**Os01g0667600, GTP-binding protein Rab11b in Oryza sativa [Q0JKK5]**

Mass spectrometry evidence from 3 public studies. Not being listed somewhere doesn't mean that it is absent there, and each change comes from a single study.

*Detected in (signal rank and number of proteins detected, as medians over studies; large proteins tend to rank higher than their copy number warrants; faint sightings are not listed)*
• seed [rank 750 of 6000 (1 study)]
• leaf [rank 1700 of 7500 (3 studies, 1500 to 2900)]

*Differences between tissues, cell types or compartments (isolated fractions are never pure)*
• seed vs leaf — Oryza sativa — 3.1× higher (n=3)